Phosphosite changes in human skin-derived mast cells after 30 minutes of SCF stimulation (rows 1–289 of 2028)

Primary mast cells expanded from human skin were treated for 30 minutes with 10 ng/ml stem cell factor (SCF), the ligand of the KIT receptor tyrosine kinase, or with PBS. KIT activation drives mast cell survival and proliferation, largely through the MEK/ERK and PI3K/Akt pathways. Phosphopeptides were enriched by IMAC and quantified without labels.

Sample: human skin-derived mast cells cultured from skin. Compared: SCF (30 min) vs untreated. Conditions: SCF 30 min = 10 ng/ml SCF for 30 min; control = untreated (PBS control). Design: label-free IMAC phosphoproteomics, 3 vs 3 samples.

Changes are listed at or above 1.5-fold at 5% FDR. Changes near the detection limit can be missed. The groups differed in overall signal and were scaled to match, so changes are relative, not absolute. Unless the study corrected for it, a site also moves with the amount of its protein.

Of 7100 phosphorylation sites compared, 1437 were higher and 591 lower in “SCF 30 min” than in “control”.

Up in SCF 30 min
GTF2I S103 (General transcription factor II-I) [P78347]	92-fold, 3/3 agree
AHNAK2 S4419 (Protein AHNAK2) [Q8IVF2]	85-fold, 2/2 agree
BIN2 S381 (Bridging integrator 2) [A0A0A0MT10]	49-fold, 3/3 agree
ALDH1A1 T337 (Aldehyde dehydrogenase 1A1) [P00352]	48-fold, 3/3 agree
LCP1 S5 (Plastin-2) [P13796]	48-fold, 3/3 agree
CDC27 S364 (Cell division cycle protein 27 homolog) [P30260]	42-fold, 3/3 agree
PIP4P1 S162 (Type 1 phosphatidylinositol 4,5-bisphosphate 4-phosphatase) [Q86T03]	40-fold, 3/3 agree
VWA7 S461 (von Willebrand factor A domain-containing protein 7) [Q9Y334]	40-fold, 3/3 agree
NHSL3 S612 (NHS-like protein 3) [Q9P206]	34-fold, 3/3 agree
SRPK2 S494 (SRSF protein kinase 2) [P78362]	27-fold, 3/3 agree
DENND4C S1225 (DENN domain-containing protein 4C) [Q5VZ89]	26-fold, 3/3 agree
SNX2 T104 (Sorting nexin-2) [O60749]	26-fold, 3/3 agree
AHNAK S135 (Neuroblast differentiation-associated protein AHNAK) [Q09666]	25-fold, 3/3 agree
SNX17 S415 (Sorting nexin-17) [Q15036]	25-fold, 3/3 agree
AHNAK S5110 (Neuroblast differentiation-associated protein AHNAK) [Q09666]	24-fold, 3/3 agree
MAP2K2 S295 (Dual specificity mitogen-activated protein kinase kinase 2) [P36507]	24-fold, 2/2 agree
TESPA1 S7 (Protein TESPA1) [A2RU30]	23-fold, 3/3 agree
LARP4B S568 (La-related protein 4B) [Q92615]	21-fold, 3/3 agree
RTN4 S7 (Reticulon-4) [Q9NQC3]	21-fold, 3/3 agree
TOM1 S462 (Target of Myb1 membrane trafficking protein) [O60784]	21-fold, 3/3 agree
MPLKIP S133 (M-phase-specific PLK1-interacting protein) [Q8TAP9]	20-fold, 3/3 agree
SLC9A1 S726 (Sodium/hydrogen exchanger 1) [P19634]	20-fold, 3/3 agree
EIF4G1 S1231 (Eukaryotic translation initiation factor 4 gamma 1) [Q04637]	20-fold, 3/3 agree
AKAP12 S286 (A-kinase anchor protein 12) [Q02952]	20-fold, 3/3 agree
KIT Y823 (Mast/stem cell growth factor receptor Kit) [P10721]	20-fold, 2/2 agree
ESYT1 S963 (Extended synaptotagmin-1) [Q9BSJ8]	20-fold, 3/3 agree
EIF4B S422 (Eukaryotic translation initiation factor 4B) [P23588]	19-fold, 3/3 agree
MINDY1 S103 (Ubiquitin carboxyl-terminal hydrolase MINDY-1) [Q8N5J2]	19-fold, 3/3 agree
UBAP1 S146 (Ubiquitin-associated protein 1) [Q9NZ09]	19-fold, 3/3 agree
TRIM28 S473 (Transcription intermediary factor 1-beta) [Q13263]	19-fold, 3/3 agree
PTPRC S1299 (Receptor-type tyrosine-protein phosphatase C) [P08575]	18-fold, 3/3 agree
VAT1 S18 (Synaptic vesicle membrane protein VAT-1 homolog) [Q99536]	18-fold, 3/3 agree
PI4K2A S9 (Phosphatidylinositol 4-kinase type 2-alpha) [Q9BTU6]	18-fold, 3/3 agree
SEC16A S1964 (Protein transport protein Sec16A) [O15027]	18-fold, 3/3 agree
LMNA S395 (Prelamin-A/C) [P02545]	16-fold, 3/3 agree
NFATC2 S225 (Nuclear factor of activated T-cells, cytoplasmic 2) [Q13469]	16-fold, 3/3 agree
KIT Y747 (Mast/stem cell growth factor receptor Kit) [P10721]	16-fold, 3/3 agree
PALLD S893 (Palladin) [Q8WX93]	16-fold, 3/3 agree
BOD1L1 S800 (Biorientation of chromosomes in cell division protein 1-like 1) [Q8NFC6]	16-fold, 3/3 agree
SYTL2 S301 (Synaptotagmin-like protein 2) [Q9HCH5]	16-fold, 3/3 agree
DYNC1LI1 S516 (Cytoplasmic dynein 1 light intermediate chain 1) [Q9Y6G9]	16-fold, 3/3 agree
PPP6R1 S759 (Serine/threonine-protein phosphatase 6 regulatory subunit 1) [Q9UPN7]	16-fold, 3/3 agree
NELFA T277 (Negative elongation factor A) [Q9H3P2]	16-fold, 2/2 agree
GBA2 S882 (Non-lysosomal glucosylceramidase) [Q9HCG7]	15-fold, 3/3 agree
ELMSAN1 S661 (ELM2 and SANT domain-containing protein 1) [A0A0A0MSU2]	15-fold, 3/3 agree
SLC9A1 S703 (Sodium/hydrogen exchanger 1) [P19634]	15-fold, 3/3 agree
PSME3 S24 (Proteasome activator complex subunit 3) [P61289]	15-fold, 3/3 agree
NIBAN2 S696 (Protein Niban 2) [Q96TA1]	14-fold, 3/3 agree
MAVS S165 (Mitochondrial antiviral-signaling protein) [Q7Z434]	14-fold, 3/3 agree
PHF14 S835 (PHD finger protein 14) [O94880]	14-fold, 3/3 agree
STX7 S126 (Syntaxin-7) [O15400]	14-fold, 3/3 agree
LARP1 S766 (La-related protein 1) [Q6PKG0]	14-fold, 3/3 agree
NCOA6 S1481 (Nuclear receptor coactivator 6) [Q14686]	14-fold, 2/2 agree
U2SURP S244 (U2 snRNP-associated SURP motif-containing protein) [O15042]	14-fold, 3/3 agree
CAST S243 (Calpastatin) [P20810]	13-fold, 3/3 agree
EPN1 S435 (Epsin-1) [Q9Y6I3]	13-fold, 3/3 agree
SYTL2 S344 (Synaptotagmin-like protein 2) [Q9HCH5]	13-fold, 3/3 agree
ZYX S344 (Zyxin) [Q15942]	13-fold, 3/3 agree
PXK S315 (PX domain containing serine/threonine kinase like) [Q7Z7A4]	13-fold, 3/3 agree
AKAP13 S2709 (A-kinase anchor protein 13) [Q12802]	13-fold, 2/2 agree
CAVIN2 S25 (Caveolae-associated protein 2) [O95810]	13-fold, 3/3 agree
MAP2K2 S293 (Dual specificity mitogen-activated protein kinase kinase 2) [P36507]	13-fold, 3/3 agree
HMGN1 S7 (Non-histone chromosomal protein HMG-14) [P05114]	12-fold, 3/3 agree
TBC1D14 S91 (TBC1 domain family member 14) [Q9P2M4]	12-fold, 2/2 agree
RACGAP1 S203 (Rac GTPase-activating protein 1) [Q9H0H5]	12-fold, 3/3 agree
UBE2O S839 ((E3-independent) E2 ubiquitin-conjugating enzyme) [Q9C0C9]	12-fold, 3/3 agree
mkl1 S191 (MKL/myocardin-like protein 1) [W0Z7M9]	12-fold, 3/3 agree
RAB44 S399 (Ras-related protein Rab-44) [Q7Z6P3]	12-fold, 3/3 agree
NBEAL2 T1867 (Neurobeachin-like protein 2) [Q6ZNJ1]	12-fold, 3/3 agree
STK10 T952 (Serine/threonine-protein kinase 10) [O94804]	11-fold, 3/3 agree
ELMSAN1 T655 (ELM2 and SANT domain-containing protein 1) [A0A0A0MSU2]	11-fold, 3/3 agree
CRTC3 S443 (CREB-regulated transcription coactivator 3) [Q6UUV7]	11-fold, 3/3 agree
PHIP S1315 (PH-interacting protein) [Q8WWQ0]	11-fold, 3/3 agree
PBXIP1 S43 (Pre-B-cell leukemia transcription factor-interacting protein 1) [Q96AQ6]	11-fold, 3/3 agree
AKT1S1 T246 (Proline-rich AKT1 substrate 1) [Q96B36]	11-fold, 3/3 agree
HPS4 S272 (BLOC-3 complex member HPS4) [Q9NQG7]	11-fold, 2/2 agree
NHERF1 S280 (Na(+)/H(+) exchange regulatory cofactor NHE-RF1) [O14745]	11-fold, 3/3 agree
SNTB2 S222 (Beta-2-syntrophin) [Q13425]	11-fold, 3/3 agree
EI24 S330 (Etoposide-induced protein 2.4 homolog) [O14681]	11-fold, 3/3 agree
RAB37 S23 (Ras-related protein Rab-37) [Q96AX2]	11-fold, 3/3 agree
TNIP1 S77 (TNFAIP3-interacting protein 1) [Q15025]	10-fold, 3/3 agree
SRPK2 S497 (SRSF protein kinase 2) [P78362]	10-fold, 3/3 agree
SLMAP S148 (Sarcolemmal membrane-associated protein) [Q14BN4]	10-fold, 3/3 agree
MICAL1 S617 ([F-actin]-monooxygenase MICAL1) [Q8TDZ2]	10-fold, 2/2 agree
LARP1 S774 (La-related protein 1) [Q6PKG0]	10-fold, 3/3 agree
KIT S965 (Mast/stem cell growth factor receptor Kit) [P10721]	10-fold, 3/3 agree
TRRAP S2077 (Transformation/transcription domain-associated protein) [Q9Y4A5]	10-fold, 3/3 agree
AP3D1 S658 (AP-3 complex subunit delta-1) [O14617]	10-fold, 3/3 agree
EPN1 S454 (Epsin-1) [Q9Y6I3]	10-fold, 3/3 agree
DBNL S283 (Drebrin-like protein) [Q9UJU6]	9.9-fold, 3/3 agree
ADD3 T12 (Gamma-adducin) [Q9UEY8]	9.9-fold, 3/3 agree
RAP1GAP2 S544 (Rap1 GTPase-activating protein 2) [Q684P5]	9.8-fold, 3/3 agree
ARHGAP6 S939 (Rho GTPase-activating protein 6) [O43182]	9.7-fold, 2/2 agree
KIT S959 (Mast/stem cell growth factor receptor Kit) [P10721]	9.6-fold, 3/3 agree
RBM34 S14 (RNA-binding protein 34) [P42696]	9.6-fold, 3/3 agree
EIF4B S445 (Eukaryotic translation initiation factor 4B) [P23588]	9.4-fold, 3/3 agree

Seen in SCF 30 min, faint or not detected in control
PALM2AKAP2 S606 (PALM2-AKAP2 fusion protein) [Q9Y2D5]	3/3 replicates
MAPK1 Y187 (Mitogen-activated protein kinase 1) [P28482]	3/3 replicates
MAPK1 T185 (Mitogen-activated protein kinase 1) [P28482]	3/3 replicates
RBM17 T224 (Splicing factor 45) [Q96I25]	3/3 replicates
NFATC3 S344 (Nuclear factor of activated T-cells, cytoplasmic 3) [Q12968]	3/3 replicates
ARHGEF2 T679 (Rho guanine nucleotide exchange factor 2) [Q92974]	3/3 replicates
COBLL1 S917 (Cordon-bleu protein-like 1) [Q53SF7]	3/3 replicates
TOM1 S160 (Target of Myb1 membrane trafficking protein) [O60784]	3/3 replicates
PAK1 S223 (Serine/threonine-protein kinase PAK 1) [Q13153]	3/3 replicates
PLEC S4406 (Plectin) [Q15149]	3/3 replicates
AHNAK2 S1710 (Protein AHNAK2) [Q8IVF2]	3/3 replicates
TNS1 S1497 (Tensin-1) [Q9HBL0]	3/3 replicates
AGAP2 S927 (Arf-GAP with GTPase, ANK repeat and PH domain-containing protein 2) [Q99490]	3/3 replicates
NEK9 S793 (Serine/threonine-protein kinase Nek9) [Q8TD19]	3/3 replicates
RAI14 T249 (Ankycorbin) [Q9P0K7]	3/3 replicates
POU2F1 S385 (POU domain, class 2, transcription factor 1) [P14859]	3/3 replicates
RBBP6 S1625 (E3 ubiquitin-protein ligase RBBP6) [Q7Z6E9]	3/3 replicates
AHNAK2 S4897 (Protein AHNAK2) [Q8IVF2]	3/3 replicates
LRCH4 S380 (Leucine-rich repeat and calponin homology domain-containing protein 4) [O75427]	3/3 replicates
VAMP3 S44 (Vesicle-associated membrane protein 3) [Q15836]	3/3 replicates
RAB3GAP1 S537 (Rab3 GTPase-activating protein catalytic subunit) [Q15042]	3/3 replicates
GPATCH8 S740 (G patch domain-containing protein 8) [Q9UKJ3]	3/3 replicates
FOXK1 S257 (Forkhead box protein K1) [P85037]	3/3 replicates
TRAPPC12 S182 (Trafficking protein particle complex subunit 12) [Q8WVT3]	3/3 replicates
TMEM115 S320 (Transmembrane protein 115) [Q12893]	3/3 replicates
CAST S366 (Calpastatin) [P20810]	3/3 replicates
DTD1 S196 (D-aminoacyl-tRNA deacylase 1) [Q8TEA8]	3/3 replicates
SNX1 S39 (Sorting nexin-1) [Q13596]	3/3 replicates
LRCH4 S21 (Leucine-rich repeat and calponin homology domain-containing protein 4) [O75427]	3/3 replicates
PTPN12 S588 (Tyrosine-protein phosphatase non-receptor type 12) [Q05209]	3/3 replicates
STK17B S12 (Serine/threonine-protein kinase 17B) [O94768]	3/3 replicates
NIBAN2 S646 (Protein Niban 2) [Q96TA1]	3/3 replicates
SBF2 S683 and/or Y685 (Myotubularin-related protein 13) [Q86WG5]	3/3 replicates
VSIR S235 (V-type immunoglobulin domain-containing suppressor of T-cell activation) [Q9H7M9]	3/3 replicates
ACIN1 S240 (Apoptotic chromatin condensation inducer in the nucleus) [Q9UKV3]	3/3 replicates
RPS6KA5 S376 (Ribosomal protein S6 kinase alpha-5) [O75582]	3/3 replicates
STMN1 S25 (Stathmin) [P16949]	3/3 replicates
UBR4 S362 (E3 ubiquitin-protein ligase UBR4) [Q5T4S7]	3/3 replicates
DYNC1LI1 T513 (Cytoplasmic dynein 1 light intermediate chain 1) [Q9Y6G9]	3/3 replicates
EIF4B S425 (Eukaryotic translation initiation factor 4B) [P23588]	3/3 replicates
NUP153 S338 (Nuclear pore complex protein Nup153) [P49790]	3/3 replicates
PNPLA3 T326 and/or S329 (1-acylglycerol-3-phosphate O-acyltransferase PNPLA3) [Q9NST1]	3/3 replicates
XPC S61 (DNA repair protein complementing XP-C cells) [Q01831]	3/3 replicates
TTYH2 S444 (Protein tweety homolog) [Q9BSA4]	3/3 replicates
RCSD1 S105 (CapZ-interacting protein) [Q6JBY9]	3/3 replicates
VPS26B S302 (Vacuolar protein sorting-associated protein 26B) [Q4G0F5]	3/3 replicates
SNX1 S32 (Sorting nexin-1) [Q13596]	3/3 replicates
ARHGEF18 S1348 (Rho guanine nucleotide exchange factor 18) [Q6ZSZ5]	3/3 replicates
SOS1 S1134 (Son of sevenless homolog 1) [Q07889]	3/3 replicates
MBP S112 (Myelin basic protein) [P02686]	3/3 replicates
RASGRP2 S394 (RAS guanyl-releasing protein 2) [Q7LDG7]	3/3 replicates
PI4K2A S22 (Phosphatidylinositol 4-kinase type 2-alpha) [Q9BTU6]	3/3 replicates
SMARCC2 T548 (SWI/SNF complex subunit SMARCC2) [Q8TAQ2]	3/3 replicates
GLYR1 S130 (Cytokine-like nuclear factor N-PAC) [Q49A26]	3/3 replicates
TNS1 S1045 (Tensin-1) [Q9HBL0]	3/3 replicates
LNPK S194 (Endoplasmic reticulum junction formation protein lunapark) [Q9C0E8]	3/3 replicates
NFATC2 S53 (Nuclear factor of activated T-cells, cytoplasmic 2) [Q13469]	3/3 replicates
PLPP6 S26 (Polyisoprenoid diphosphate/phosphate phosphohydrolase PLPP6) [Q8IY26]	3/3 replicates
CARMIL1 S1101 (F-actin-uncapping protein LRRC16A) [Q5VZK9]	3/3 replicates
MAP7D1 T51 (MAP7 domain-containing protein 1) [Q3KQU3]	3/3 replicates
PHACTR4 T148 (Phosphatase and actin regulator 4) [Q8IZ21]	3/3 replicates
FAM65A S727 (Protein FAM65A) [A0A0A0MTL6]	3/3 replicates
SRCAP S2466 (Helicase SRCAP) [A0A0A0MS59]	3/3 replicates
PNN S96 (Pinin) [Q9H307]	3/3 replicates
ARHGAP35 S589 (Rho GTPase-activating protein 35) [Q9NRY4]	3/3 replicates
CAMK1 S363 (Calcium/calmodulin-dependent protein kinase type 1) [Q14012]	3/3 replicates
WASF2 S284 (Actin-binding protein WASF2) [Q9Y6W5]	3/3 replicates
TCEA1 S81 (Transcription elongation factor A protein 1) [A0A1W2PPZ5]	3/3 replicates
NBN S397 (Nibrin) [O60934]	3/3 replicates
NHSL3 S447 (NHS-like protein 3) [Q9P206]	3/3 replicates
TNS1 S558 (Tensin-1) [Q9HBL0]	3/3 replicates
KHSRP S144 (Far upstream element-binding protein 2) [Q92945]	3/3 replicates
WIZ S983 (Protein Wiz) [O95785]	3/3 replicates
PIP4P1 S69 (Type 1 phosphatidylinositol 4,5-bisphosphate 4-phosphatase) [Q86T03]	3/3 replicates
ARHGEF12 S190 (Rho guanine nucleotide exchange factor 12) [Q9NZN5]	3/3 replicates
COBLL1 S821 (Cordon-bleu protein-like 1) [Q53SF7]	3/3 replicates
PNPLA6 S372 (Neuropathy target esterase) [Q8IY17]	3/3 replicates
EIF4EBP2 T70 (Eukaryotic translation initiation factor 4E-binding protein 2) [Q13542]	3/3 replicates
TRIM47 S461 (E3 ubiquitin-protein ligase TRIM47) [Q96LD4]	3/3 replicates
TBC1D5 S44 (TBC1 domain family member 5) [Q92609]	3/3 replicates
WDR89 Y276 and/or Y282 (WD repeat-containing protein 89) [Q96FK6]	3/3 replicates
ZFYVE16 S939 (Zinc finger FYVE domain-containing protein 16) [Q7Z3T8]	3/3 replicates
SYMPK S1173 (Symplekin) [Q92797]	3/3 replicates
ARHGEF12 S341 (Rho guanine nucleotide exchange factor 12) [Q9NZN5]	3/3 replicates
LMNA S426 (Prelamin-A/C) [P02545]	3/3 replicates
SRSF7 S175 (Serine/arginine-rich splicing factor 7) [Q16629]	3/3 replicates
ELK1 S324 (ETS domain-containing protein Elk-1) [P19419]	3/3 replicates
AKAP13 T2391 (A-kinase anchor protein 13) [Q12802]	3/3 replicates
TMEM87A S540 (Transmembrane protein 87A) [Q8NBN3]	3/3 replicates
TOM1 T164 (Target of Myb1 membrane trafficking protein) [O60784]	3/3 replicates
MAP7D1 S70 (MAP7 domain-containing protein 1) [Q3KQU3]	3/3 replicates
CARMIL1 S1280 (F-actin-uncapping protein LRRC16A) [Q5VZK9]	3/3 replicates
TSC2 S1130 (Tuberin) [P49815]	3/3 replicates
FOXO3 S253 (Forkhead box protein O3) [O43524]	3/3 replicates
TMEM11 S13 (Transmembrane protein 11, mitochondrial) [P17152]	3/3 replicates
ARHGDIA S24 (Rho GDP-dissociation inhibitor 1) [P52565]	3/3 replicates
CHAMP1 S376 (Chromosome alignment-maintaining phosphoprotein 1) [Q96JM3]	3/3 replicates

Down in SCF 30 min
DOK3 S330 (Docking protein 3) [Q7L591]	75-fold, 3/3 agree
PEBP1 S52 (Phosphatidylethanolamine-binding protein 1) [P30086]	43-fold, 3/3 agree
SRRM2 T1531 (Serine/arginine repetitive matrix protein 2) [Q9UQ35]	21-fold, 3/3 agree
ARHGAP4 S906 (Rho GTPase-activating protein 4) [P98171]	19-fold, 2/2 agree
SRRM1 S260 (Serine/arginine repetitive matrix protein 1) [Q8IYB3]	19-fold, 3/3 agree
NAA10 S205 (N-alpha-acetyltransferase 10) [P41227]	17-fold, 2/2 agree
SPTAN1 S1029 (Spectrin alpha chain, non-erythrocytic 1) [Q13813]	16-fold, 2/2 agree
SPTAN1 S1031 (Spectrin alpha chain, non-erythrocytic 1) [Q13813]	16-fold, 2/2 agree
EPB41L1 S461 (Band 4.1-like protein 1) [Q9H4G0]	13-fold, 2/2 agree
TRPC4 T675 (Short transient receptor potential channel 4) [Q9UBN4]	13-fold, 3/3 agree
AHNAK S5739 (Neuroblast differentiation-associated protein AHNAK) [Q09666]	11-fold, 3/3 agree
HSPH1 S809 (Heat shock protein 105 kDa) [Q92598]	8.9-fold, 2/2 agree
KDM5A S1330 (Lysine-specific demethylase 5A) [P29375]	8.8-fold, 2/2 agree
HNRNPU S4 (Heterogeneous nuclear ribonucleoprotein U) [Q00839]	8.6-fold, 3/3 agree
CCNK S340 (Cyclin-K) [O75909]	8.1-fold, 3/3 agree
SH3BP1 S598 (SH3 domain-binding protein 1) [Q9Y3L3]	8-fold, 3/3 agree
MICALL2 S247 (MICAL-like protein 2) [Q8IY33]	7.6-fold, 2/2 agree
LMO7 S926 (LIM domain only protein 7) [Q8WWI1]	7.4-fold, 2/2 agree
TBC1D2 S920 (TBC1 domain family member 2A) [Q9BYX2]	7.3-fold, 3/3 agree
SPTBN1 S2341 (Spectrin beta chain, non-erythrocytic 1) [Q01082]	7.1-fold, 3/3 agree
AHNAK S5851 (Neuroblast differentiation-associated protein AHNAK) [Q09666]	7.1-fold, 2/2 agree
NPM1 S125 (Nucleophosmin) [P06748]	6.9-fold, 3/3 agree
NHSL3 S341 (NHS-like protein 3) [Q9P206]	6.8-fold, 2/2 agree
EPB41L1 S466 (Band 4.1-like protein 1) [Q9H4G0]	6.7-fold, 2/2 agree
FMNL1 S1031 (Formin-like protein 1) [O95466]	6.6-fold, 3/3 agree
GCSAML S94 (Germinal center-associated signaling and motility-like protein) [Q5JQS6]	6.5-fold, 3/3 agree
DOCK11 S1240 (Dedicator of cytokinesis protein 11) [Q5JSL3]	6.5-fold, 2/2 agree
PHRF1 S1360 (PHD and RING finger domain-containing protein 1) [Q9P1Y6]	6.2-fold, 3/3 agree
STXBP2 S360 (Syntaxin-binding protein 2) [Q15833]	6.1-fold, 3/3 agree
BIN2 S430 (Bridging integrator 2) [A0A0A0MT10]	6-fold, 3/3 agree
HDC S484 (Histidine decarboxylase) [P19113]	6-fold, 3/3 agree
NHSL3 S504 (NHS-like protein 3) [Q9P206]	6-fold, 3/3 agree
MINK1 T565 (Misshapen-like kinase 1) [Q8N4C8]	5.9-fold, 3/3 agree
GATA2 S73 (Endothelial transcription factor GATA-2) [P23769]	5.8-fold, 2/2 agree
PHACTR2 S237 (Phosphatase and actin regulator) [O75167]	5.8-fold, 3/3 agree
AAK1 T674 (AP2-associated protein kinase 1) [Q2M2I8]	5.7-fold, 2/2 agree
DCP1A S315 (mRNA-decapping enzyme 1A) [Q9NPI6]	5.6-fold, 3/3 agree
SRRM2 S2664 (Serine/arginine repetitive matrix protein 2) [Q9UQ35]	5.6-fold, 3/3 agree
MAP1A S2252 (Microtubule-associated protein 1A) [P78559]	5.6-fold, 3/3 agree
AHNAK S5749 (Neuroblast differentiation-associated protein AHNAK) [Q09666]	5.6-fold, 3/3 agree
BCLAF1 S268 (Bcl-2-associated transcription factor 1) [Q9NYF8]	5.5-fold, 3/3 agree
NBEAL2 S1301 (Neurobeachin-like protein 2) [Q6ZNJ1]	5.5-fold, 3/3 agree
LCP1 S7 (Plastin-2) [P13796]	5.4-fold, 3/3 agree
SH3BP1 T626 (SH3 domain-binding protein 1) [Q9Y3L3]	5.3-fold, 3/3 agree
RPS2 S281 (Small ribosomal subunit protein uS5) [P15880]	5.3-fold, 3/3 agree
MICAL3 S977 ([F-actin]-monooxygenase MICAL3) [Q7RTP6]	5.2-fold, 3/3 agree
TRIM56 S471 (E3 ubiquitin-protein ligase TRIM56) [Q9BRZ2]	5.2-fold, 2/2 agree
STXBP5 S780 (Syntaxin-binding protein 5) [Q5T5C0]	5.2-fold, 2/2 agree
PPM1H T113 (Protein phosphatase 1H) [Q9ULR3]	5.1-fold, 2/2 agree
TNIK T581 (TRAF2 and NCK-interacting protein kinase) [Q9UKE5]	5.1-fold, 3/3 agree
SRSF2 S204 (Serine/arginine-rich splicing factor 2) [Q01130]	5-fold, 2/2 agree
SRSF2 S202 (Serine/arginine-rich splicing factor 2) [Q01130]	5-fold, 2/2 agree
PRPF38B S529 (Pre-mRNA-splicing factor 38B) [Q5VTL8]	5-fold, 3/3 agree
CHD9 S2075 (Chromodomain-helicase-DNA-binding protein 9) [Q3L8U1]	4.9-fold, 2/2 agree
ALKBH5 S384 (RNA demethylase ALKBH5) [Q6P6C2]	4.9-fold, 2/2 agree
BASP1 S164 (Brain acid soluble protein 1) [P80723]	4.9-fold, 2/2 agree
EVI2B S294 (Protein EVI2B) [P34910]	4.8-fold, 3/3 agree
AHNAK S5854 (Neuroblast differentiation-associated protein AHNAK) [Q09666]	4.8-fold, 3/3 agree
CDK13 S525 (Cyclin-dependent kinase 13) [Q14004]	4.8-fold, 3/3 agree
EPB41L1 S546 (Band 4.1-like protein 1) [Q9H4G0]	4.8-fold, 3/3 agree
OSTF1 S213 (Osteoclast-stimulating factor 1) [Q92882]	4.6-fold, 3/3 agree
MINK1 S778 (Misshapen-like kinase 1) [Q8N4C8]	4.6-fold, 2/2 agree
ACIN1 S729 (Apoptotic chromatin condensation inducer in the nucleus) [Q9UKV3]	4.5-fold, 2/2 agree
KAT7 S57 (Histone acetyltransferase KAT7) [O95251]	4.5-fold, 3/3 agree
HMGA1 S102 (High mobility group protein HMG-I/HMG-Y) [P17096]	4.5-fold, 2/2 agree
INPP5D S960 (Phosphatidylinositol 3,4,5-trisphosphate 5-phosphatase 1) [Q92835]	4.4-fold, 3/3 agree
DOCK7 S900 (Dedicator of cytokinesis protein 7) [Q96N67]	4.4-fold, 2/2 agree
TNS1 S1373 (Tensin-1) [Q9HBL0]	4.3-fold, 3/3 agree
PAXBP1 S262 (PAX3- and PAX7-binding protein 1) [Q9Y5B6]	4.3-fold, 3/3 agree
CYLD S418 (Ubiquitin carboxyl-terminal hydrolase CYLD) [Q9NQC7]	4.2-fold, 2/2 agree
TBC1D24 T317 and/or S322 and/or S324 (TBC1 domain family member 24) [Q9ULP9]	4.2-fold, 3/3 agree
SRRM2 S1550 (Serine/arginine repetitive matrix protein 2) [Q9UQ35]	4.2-fold, 2/2 agree
ARHGAP45 S25 (Rho GTPase-activating protein 45) [Q92619]	4.2-fold, 3/3 agree
ATXN2 S728 (Ataxin-2) [Q99700]	4.2-fold, 2/2 agree
PPIG S397 (Peptidyl-prolyl cis-trans isomerase G) [Q13427]	4.2-fold, 2/2 agree
TPPP S160 (Tubulin polymerization-promoting protein) [O94811]	4.1-fold, 3/3 agree
SRSF3 S138 and/or S140 (Serine/arginine-rich splicing factor 3) [P84103]	4.1-fold, 2/2 agree
MAP4K4/MINK1/TNIK T181 (Mitogen-activated protein kinase kinase kinase kinase 4) [O95819]	4.1-fold, 3/3 agree
STK10 S438 (Serine/threonine-protein kinase 10) [O94804]	4.1-fold, 3/3 agree
ZNF407 S1262 (Zinc finger protein 407) [Q9C0G0]	4.1-fold, 3/3 agree
HECTD1 S1487 (E3 ubiquitin-protein ligase HECTD1) [Q9ULT8]	4-fold, 2/2 agree
LMO7 S895 (LIM domain only protein 7) [Q8WWI1]	4-fold, 2/2 agree
NCOR1 T1367 (Nuclear receptor corepressor 1) [O75376]	4-fold, 3/3 agree
RSRC2 S4 (Arginine/serine-rich coiled-coil protein 2) [Q7L4I2]	4-fold, 3/3 agree
EIF4G3 S495 (Eukaryotic translation initiation factor 4 gamma 3) [O43432]	4-fold, 3/3 agree
CD44 S706 (CD44 antigen) [P16070]	4-fold, 3/3 agree
PIK3C2B S13 (Phosphatidylinositol 4-phosphate 3-kinase C2 domain-containing subunit beta) [O00750]	3.9-fold, 3/3 agree
MED1 S1401 (Mediator of RNA polymerase II transcription subunit 1) [Q15648]	3.9-fold, 3/3 agree
LBR S97 (Lamin-B receptor) [Q14739]	3.8-fold, 2/2 agree
LYST S2676 (Lysosomal-trafficking regulator) [Q99698]	3.8-fold, 2/2 agree
PPP4R3A S777 (Serine/threonine-protein phosphatase 4 regulatory subunit 3A) [Q6IN85]	3.8-fold, 3/3 agree
EVA1A S114 (Protein eva-1 homolog A) [Q9H8M9]	3.7-fold, 3/3 agree
CD44 T720 (CD44 antigen) [P16070]	3.7-fold, 2/2 agree
TBC1D10B T152 (TBC1 domain family member 10B) [Q4KMP7]	3.6-fold, 3/3 agree
MRGPRX2 T321 (Mas-related G-protein coupled receptor member X2) [Q96LB1]	3.6-fold, 2/2 agree
CEBPE S204 and/or Y207 (CCAAT/enhancer-binding protein epsilon) [Q15744]	3.6-fold, 3/3 agree

KIT Y823, in the kinase activation loop, rises strongly. MAP2K2 S295 also increases, and the ERK2 activation-loop sites (MAPK1 T185 and Y187) and PAK1 S223 were detected only in stimulated cells, consistent with sustained MEK/ERK signalling. Phosphorylation of DOK3 S330 and PEBP1 S52 falls sharply.